## TRMT6 (tRNA (adenine(58)-N(1))-methyltransferase non-catalytic subunit TRM6), Gallus gallus

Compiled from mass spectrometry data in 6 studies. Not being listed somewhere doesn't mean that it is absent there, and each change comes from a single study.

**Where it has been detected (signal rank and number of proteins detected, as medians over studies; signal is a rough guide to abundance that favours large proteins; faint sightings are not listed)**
* bursa of Fabricius (Gallus gallus with Reticuloendotheliosis virus); no. 1700 of 5600 (1 study)
* chondrogenic micromass culture; no. 2500 of 5900 (1 study)
* DT40 cells; no. 2600 of 5100 (2 studies, 2500 to 2600)
* midbrain; no. 2900 of 5800 (1 study)

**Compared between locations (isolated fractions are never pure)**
* migrasomes (collagen) vs cell body [Gallus gallus embryo cells]: 1.4× lower (n=3)
* migrasomes (trypsin) vs cell body [Gallus gallus embryo cells]: 1.3× lower (n=2)